Title: Protein abundance in wild-type Staphylococcus aureus NCTC 8325 cultures (1 to 279 of 839)

Whole cells of wild-type Staphylococcus aureus from the NCTC 8325 lineage were grown in culture and their proteins measured by label-free mass spectrometry. The strain served as the reference in a study of RsaOI, a small regulatory RNA controlled by the VraSR cell-wall stress system. RsaOI pairs with the lac operon mRNA and represses lacD, which encodes the tagatose-6-phosphate aldolase of galactose catabolism.

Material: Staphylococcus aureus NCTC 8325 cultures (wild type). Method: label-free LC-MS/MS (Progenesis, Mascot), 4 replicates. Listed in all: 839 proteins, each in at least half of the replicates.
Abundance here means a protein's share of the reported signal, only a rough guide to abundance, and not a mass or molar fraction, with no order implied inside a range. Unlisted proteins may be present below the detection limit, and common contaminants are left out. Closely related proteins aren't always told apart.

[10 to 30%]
tuf (Elongation factor Tu).

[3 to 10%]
eno (Enolase); YP_499590.1 (pyruvate dehydrogenase complex, E1 component subunit beta).

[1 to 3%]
dnaK (Chaperone protein DnaK); fda (Fructose-bisphosphate aldolase class 1); fhs (Formate--tetrahydrofolate ligase); fusA (Elongation factor G); sucC (Succinate--CoA ligase [ADP-forming] subunit beta); tsf (Elongation factor Ts); YP_499351.1 (glyceraldehyde-3-phosphate dehydrogenase); YP_499589.1 (pyruvate dehydrogenase complex, E1 component subunit alpha); YP_499591.1 (branched-chain alpha-keto acid dehydrogenase subunit E2); YP_499592.1 (dihydrolipoamide dehydrogenase); YP_499818.1 (glutamine synthetase).
YP_499866.1 (transketolase); YP_500120.1 (6-phosphogluconate dehydrogenase).

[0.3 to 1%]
ahpC (Alkyl hydroperoxide reductase C); ald2 (Alanine dehydrogenase 2); asp23 (Alkaline shock protein 23); atpA (ATP synthase subunit alpha); atpD (ATP synthase subunit beta); ftsZ (Cell division protein FtsZ); gatB (Aspartyl/glutamyl-tRNA(Asn/Gln) amidotransferase subunit B); glyQS (Glycine--tRNA ligase); gpmA (2,3-bisphosphoglycerate-dependent phosphoglycerate mutase); guaB (Inosine-5'-monophosphate dehydrogenase); isaA (Probable transglycosylase IsaA); katA (Catalase); lysS (Lysine--tRNA ligase); pdp (Pyrimidine-nucleoside phosphorylase); pgi (Glucose-6-phosphate isomerase).
pgk (Phosphoglycerate kinase); pyk (Pyruvate kinase); pyrG (CTP synthase); rplD (Large ribosomal subunit protein uL4); rplE (Large ribosomal subunit protein uL5); rplF (Large ribosomal subunit protein uL6); rplL (Large ribosomal subunit protein bL12); rpoA (DNA-directed RNA polymerase subunit alpha); SAOUHSC_00336 (Probable acetyl-CoA acyltransferase); SAOUHSC_00878 (Type II NADH:quinone oxidoreductase); tig (Trigger factor); YP_499053.1 (50S ribosomal protein L25/general stress protein Ctc); YP_499108.1 (branched-chain amino acid aminotransferase); YP_499142.1 (phosphotransacetylase); YP_499448.1 (glutamate dehydrogenase).
YP_499474.1 (3-oxoacyl- synthase); YP_499578.1 (phosphoenolpyruvate-protein phosphotransferase); YP_499754.1 (succinyl-CoA synthetase subunit alpha); YP_500011.1 (30S ribosomal protein S1); YP_500816.1 (UDP-N-acetylglucosamine 1-carboxyvinyltransferase); YP_500842.1 (fructose-bisphosphate aldolase); YP_500857.1 (purine nucleoside phosphorylase); YP_500875.1 (glucosamine--fructose-6-phosphate aminotransferase); YP_501316.1 (HMG-CoA synthase); YP_501380.1 (malate:quinone oxidoreductase).

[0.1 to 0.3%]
ackA (Acetate kinase); ahpF (Alkyl hydroperoxide reductase subunit F); argS (Arginine--tRNA ligase); aspS (Aspartate--tRNA ligase); clpP (ATP-dependent Clp protease proteolytic subunit); clpX (ATP-dependent Clp protease ATP-binding subunit ClpX); codY (Global transcriptional regulator CodY); deoB (Phosphopentomutase); dltA (D-alanine--D-alanyl carrier protein ligase); efp (Elongation factor P); fabH (Beta-ketoacyl-[acyl-carrier-protein] synthase III); fabI (Enoyl-[acyl-carrier-protein] reductase [NADPH] FabI); folD (Bifunctional protein FolD); frr (Ribosome-recycling factor); ftsA (Cell division protein FtsA); gatA (Glutamyl-tRNA(Gln) amidotransferase subunit A); gcvPA (Probable glycine dehydrogenase (decarboxylating) subunit 1); gcvPB (Probable glycine dehydrogenase (decarboxylating) subunit 2); gcvT (Aminomethyltransferase); glmM (Phosphoglucosamine mutase); glpK (Glycerol kinase); gltX (Glutamate--tRNA ligase); greA (Transcription elongation factor GreA); groEL (Chaperonin GroEL); grpE (Protein GrpE); guaA (GMP synthase [glutamine-hydrolyzing]); hemL2 (Glutamate-1-semialdehyde 2,1-aminomutase 2); hpf (Ribosome hibernation promotion factor).
infB (Translation initiation factor IF-2); metK (S-adenosylmethionine synthase); odhB (Dihydrolipoyllysine-residue succinyltransferase component of 2-oxoglutarate dehydrogenase complex); pckA (Phosphoenolpyruvate carboxykinase (ATP)); pdxS (Pyridoxal 5'-phosphate synthase subunit PdxS); pfkA (ATP-dependent 6-phosphofructokinase); pnp (Polyribonucleotide nucleotidyltransferase); ppaC (Probable manganese-dependent inorganic pyrophosphatase); prfA (Peptide chain release factor 1); proS (Proline--tRNA ligase); purB (Adenylosuccinate lyase); rocA (1-pyrroline-5-carboxylate dehydrogenase); rplA (Large ribosomal subunit protein uL1); rplC (Large ribosomal subunit protein uL3); rplJ (Large ribosomal subunit protein uL10); rplK (Large ribosomal subunit protein uL11); rplM (Large ribosomal subunit protein uL13); rplO (Large ribosomal subunit protein uL15); rpoE (Probable DNA-directed RNA polymerase subunit delta); rpsC (Small ribosomal subunit protein uS3); rpsD (Small ribosomal subunit protein uS4); rpsE (Small ribosomal subunit protein uS5); rpsG (Small ribosomal subunit protein uS7); rpsI (Small ribosomal subunit protein uS9); SAOUHSC_00535 (Uncharacterized epimerase/dehydratase SAOUHSC_00535); SAOUHSC_00675 (Probable transcriptional regulatory protein SAOUHSC_00675); SAOUHSC_00851 (Iron-sulfur cluster assembly SufBD family protein SAOUHSC_00851); SAOUHSC_00906 (Uncharacterized protein SAOUHSC_00906).
SAOUHSC_01193 (Uncharacterized protein SAOUHSC_01193); SAOUHSC_01819 (Putative universal stress protein SAOUHSC_01819); SAOUHSC_01868 (Putative dipeptidase SAOUHSC_01868); SAOUHSC_01977 (UPF0342 protein SAOUHSC_01977); SAOUHSC_02143 (Uncharacterized protein SAOUHSC_02143); SAOUHSC_02363 (Putative aldehyde dehydrogenase); SAOUHSC_02577 (Putative 2-hydroxyacid dehydrogenase SAOUHSC_02577); serS (Serine--tRNA ligase); ssaA2 (Staphylococcal secretory antigen ssaA2); tpiA (Triosephosphate isomerase); tyrS (Tyrosine--tRNA ligase); upp (Uracil phosphoribosyltransferase); YP_498610.1 (DNA polymerase III subunit beta); YP_498700.1 (deoxyribose-phosphate aldolase); YP_498820.1 (2-C-methyl-D-erythritol 4-phosphate cytidylyltransferase); YP_499040.1 (methionyl-tRNA synthetase); YP_499065.1 (hypothetical protein SAOUHSC_00488); YP_499104.1 (2-amino-3-ketobutyrate coenzyme A ligase); YP_499195.1 (ABC transporter substrate-binding protein); YP_499302.1 (ribonucleotide-diphosphate reductase subunit alpha); YP_499303.1 (ribonucleotide-diphosphate reductase subunit beta); YP_499342.1 (thioredoxin reductase); YP_499354.1 (phosphoglyceromutase); YP_499401.1 (ABC transporter ATP-binding protein); YP_499402.1 (hypothetical protein SAOUHSC_00848); YP_499432.1 (cytosol aminopeptidase); YP_499447.1 (ornithine--oxo-acid transaminase); YP_499538.1 (naphthoate synthase).
YP_499605.1 (GTP-binding protein TypA); YP_499648.1 (succinate dehydrogenase flavoprotein subunit); YP_499737.1 (3-oxoacyl-(acyl-carrier-protein) reductase); YP_499776.1 (transcription elongation factor NusA); YP_499875.1 (aconitate hydratase); YP_499920.1 (ABC transporter ATP-binding protein); YP_499989.1 (asparaginyl-tRNA synthetase); YP_500114.1 (glucose-6-phosphate 1-dehydrogenase); YP_500140.1 (proline dipeptidase); YP_500306.1 (isocitrate dehydrogenase); YP_500315.1 (NADP-dependent malic enzyme); YP_500327.1 (thiol peroxidase); YP_500480.1 (fumarate hydratase); YP_500928.1 (hypothetical protein SAOUHSC_02460); YP_500958.1 (adenylate kinase); YP_501035.1 (hypothetical protein SAOUHSC_02574); YP_501382.1 (acetyl-CoA synthetase).

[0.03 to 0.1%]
accA (Acetyl-coenzyme A carboxylase carboxyl transferase subunit alpha); accD (Acetyl-coenzyme A carboxylase carboxyl transferase subunit beta); acpP (Acyl carrier protein); aldA (Putative aldehyde dehydrogenase AldA); aldH1 (4,4'-diaponeurosporen-aldehyde dehydrogenase); aroC (Chorismate synthase); cdr (Coenzyme A disulfide reductase); clpC (ATP-dependent Clp protease ATP-binding subunit ClpC); clpL (ATP-dependent Clp protease ATP-binding subunit ClpL); cspA (Cold shock protein CspA); cvfB (Conserved virulence factor B); cysS (Cysteine--tRNA ligase); ddl (D-alanine--D-alanine ligase); der (GTPase Der); floA (Flotillin-like protein FloA); glpD (Aerobic glycerol-3-phosphate dehydrogenase); glyA (Serine hydroxymethyltransferase); hchA (Protein/nucleic acid deglycase HchA); hemB (Delta-aminolevulinic acid dehydratase); hemL1 (Glutamate-1-semialdehyde 2,1-aminomutase 1); hslO (33 kDa chaperonin); hslU (ATP-dependent protease ATPase subunit HslU); ileS (Isoleucine--tRNA ligase); ldh1 (L-lactate dehydrogenase 1); ldh2 (L-lactate dehydrogenase 2); ligA (DNA ligase); mnmG (tRNA uridine 5-carboxymethylaminomethyl modification enzyme MnmG); mtlD (Mannitol-1-phosphate 5-dehydrogenase); murC (UDP-N-acetylmuramate--L-alanine ligase).
murD (UDP-N-acetylmuramoylalanine--D-glutamate ligase); murF (UDP-N-acetylmuramoyl-tripeptide--D-alanyl-D-alanine ligase); nadE (NH(3)-dependent NAD(+) synthetase); nagD (Acid sugar phosphatase); ndk (Nucleoside diphosphate kinase); nusG (Transcription termination/antitermination protein NusG); obg (GTPase Obg); pepT (Peptidase T); pgcA (Phosphoglucomutase); pheS (Phenylalanine--tRNA ligase alpha subunit); pyrH (Uridylate kinase); rnj1 (Ribonuclease J 1); rplB (Large ribosomal subunit protein uL2); rplQ (Large ribosomal subunit protein bL17); rplU (Large ribosomal subunit protein bL21); rplV (Large ribosomal subunit protein uL22); rpoB (DNA-directed RNA polymerase subunit beta); rpsH (Small ribosomal subunit protein uS8); rpsK (Small ribosomal subunit protein uS11); rpsM (Small ribosomal subunit protein uS13); SAOUHSC_00444 (Nucleoid-associated protein SAOUHSC_00444); SAOUHSC_01816 (Uncharacterized peptidase SAOUHSC_01816); SAOUHSC_02013 (Uncharacterized protein SAOUHSC_02013); SAOUHSC_02423 (Probable uridylyltransferase SAOUHSC_02423); SAOUHSC_02900 (Uncharacterized hydrolase SAOUHSC_02900); sepF (Cell division protein SepF); sigA (RNA polymerase sigma factor SigA); sodA (Superoxide dismutase [Mn] 1); tarJ/tarJ' (Ribulose-5-phosphate reductase 1).
thrS (Threonine--tRNA ligase); traP (Signal transduction protein TRAP); trmFO (Methylenetetrahydrofolate--tRNA-(uracil-5-)-methyltransferase TrmFO); YP_498625.1 (adenylosuccinate synthetase); YP_498687.1 (acetoin reductase); YP_498752.1 (indolepyruvate decarboxylase); YP_498899.1 (hypothetical protein SAOUHSC_00309); YP_498935.1 (GTP-dependent nucleic acid-binding protein EngD); YP_498958.1 (hypothetical protein SAOUHSC_00369); YP_498960.1 (hypothetical protein SAOUHSC_00371); YP_499007.1 (trans-sulfuration enzyme family protein); YP_499051.1 (ribose-phosphate pyrophosphokinase); YP_499062.1 (hypoxanthine phosphoribosyltransferase); YP_499063.1 (hypothetical protein SAOUHSC_00486); YP_499134.1 (phosphomethylpyrimidine kinase); YP_499166.1 (hypothetical protein SAOUHSC_00603); YP_499214.1 (dihydroxyacetone kinase subunit DhaK); YP_499269.1 (N-acetylglucosamine-6-phosphate deacetylase); YP_499271.1 (hypothetical protein SAOUHSC_00712); YP_499315.1 (hypothetical protein SAOUHSC_00756); YP_499403.1 (aminotransferase); YP_499428.1 (hypothetical protein SAOUHSC_00875); YP_499486.1 (tryptophanyl-tRNA synthetase); YP_499490.1 (oligoendopeptidase F); YP_499698.1 (hypothetical protein SAOUHSC_01158); YP_499717.1 (bifunctional phosphopantothenoylcysteine decarboxylase/phosphopantothenate--cysteine ligase); YP_499736.1 (malonyl CoA-acyl carrier protein transacylase); YP_499742.1 (signal recognition particle-docking protein FtsY); YP_499744.1 (signal recognition particle protein).
YP_499782.1 (riboflavin biosynthesis protein RibF); YP_499795.2 (recombinase A); YP_499853.1 (hypothetical protein SAOUHSC_01323); YP_499892.1 (hypothetical protein SAOUHSC_01365); YP_499942.1 (hypothetical protein SAOUHSC_01415); YP_499944.1 (2-oxoglutarate dehydrogenase E1 component); YP_499955.1 (PTS system transporter subunit IIA); YP_500008.1 (DNA-binding protein HU); YP_500126.1 (2-oxoisovalerate dehydrogenase, E2 component, dihydrolipoamide acetyltransferase); YP_500127.1 (2-oxoisovalerate dehydrogenase, E1 component subunit beta); YP_500128.1 (2-oxoisovalerate dehydrogenase, E1 component subunit alpha); YP_500137.1 (acetyl-CoA carboxylase biotin carboxylase subunit); YP_500184.1 (hypothetical protein SAOUHSC_01673); YP_500287.1 (hypothetical protein SAOUHSC_01782); YP_500299.1 (dephospho-CoA kinase); YP_500354.1 (catabolite control protein A); YP_500365.1 (hypothetical protein SAOUHSC_01861); YP_500370.1 (D-alanine aminotransferase); YP_500402.1 (putative translaldolase); YP_500408.1 (hypothetical protein SAOUHSC_01907); YP_500484.1 (hypothetical protein SAOUHSC_01987); YP_500584.1 (aminopeptidase PepS); YP_500648.1 (hypothetical protein SAOUHSC_02158); YP_500821.2 (F0F1 ATP synthase subunit gamma); YP_500841.1 (UDP-N-acetylglucosamine 1-carboxyvinyltransferase); YP_500858.1 (hypothetical protein SAOUHSC_02381); YP_500914.1 (hypothetical protein SAOUHSC_02447); YP_500936.1 (acetolactate synthase); YP_501193.1 (hypothetical protein SAOUHSC_02731).
YP_501214.1 (hypothetical protein SAOUHSC_02755); YP_501289.1 (D-lactate dehydrogenase); YP_501297.1 (L-serine dehydratase, iron-sulfur-dependent subunit alpha); YP_501306.1 (pyruvate oxidase); YP_501348.1 (hypothetical protein SAOUHSC_02895); YP_501427.1 (mannose-6-phosphate isomerase).

Elongation factor Tu leads the list by a wide margin, as expected for a fast-growing bacterium. Just below it are glycolytic enzymes (enolase, glyceraldehyde-3-phosphate dehydrogenase, fructose-bisphosphate aldolase) and subunits of the pyruvate dehydrogenase complex. Oxidative-stress defences such as catalase and alkyl hydroperoxide reductase also rank high. Values are each protein's share of the total measured intensity, not absolute amounts.